Streptococcus pneumoniae tarI (Ribitol-5-phosphate cytidylyltransferase)

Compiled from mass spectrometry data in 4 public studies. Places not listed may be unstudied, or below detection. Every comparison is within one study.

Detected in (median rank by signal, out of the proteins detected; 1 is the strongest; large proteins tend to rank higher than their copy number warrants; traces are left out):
- cultured cells — rank 300 of 1100 (4 studies, 120 to 360)

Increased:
- cultures of Streptococcus pneumoniae strain 4496; RPMI with glucose vs serum: 1.8-fold (n=6)
- cultures of Streptococcus pneumoniae strain 4496; RPMI with galactose vs serum: 1.7-fold (n=6)